## Vitis vinifera VIT_00s0199g00190 – 14-3-3 domain-containing protein

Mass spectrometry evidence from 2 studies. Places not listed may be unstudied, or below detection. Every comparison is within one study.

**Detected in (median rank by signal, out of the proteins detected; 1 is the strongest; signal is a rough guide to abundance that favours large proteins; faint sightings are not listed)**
- berry mesocarp — #730 of 1400 (1 study)
- leaf petiole — #2000 of 3900 (1 study)
- leaf petiole (Vitis vinifera with Grapevine red blotch virus) — #2200 of 4000 (1 study)

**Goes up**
- post-veraison vs pre-veraison — berry mesocarp of Niagara Rosada grapevine — 1.7x (n=3)